Title: FAF1, Fas associated factor 1 in Sus scrofa

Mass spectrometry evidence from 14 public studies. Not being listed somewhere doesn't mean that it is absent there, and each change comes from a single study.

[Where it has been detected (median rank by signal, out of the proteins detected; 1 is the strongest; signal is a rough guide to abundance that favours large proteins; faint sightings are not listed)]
- pituitary gland	#1100 of 6400 (1 study)
- pancreas	#2300 of 6500 (2 studies, 2200 to 2500)
- longissimus dorsi muscle	#2100 of 5100 (1 study)
- endometrium	#2100 of 5100 (1 study)
- skeletal muscle	#1700 of 3000 (1 study)
- right atrium	#2300 of 5200 (1 study)
- cerebral cortex	#2300 of 4600 (1 study)
- lung	#2300 of 4600 (1 study)
- right ventricle	#2400 of 5000 (1 study)
- left atrium	#2500 of 5200 (1 study)
- left ventricle	#2700 of 5000 (1 study)
- heart left ventricle	#2400 of 3500 (1 study)
- anterior pituitary cells	#3300 of 6400 (1 study)
- liver	#3300 of 5600 (1 study)
- pancreatic ductal organoids	#4000 of 8300 (1 study)
- lung	#3500 of 6100 (1 study)
- caudate nucleus	#3200 of 5100 (1 study)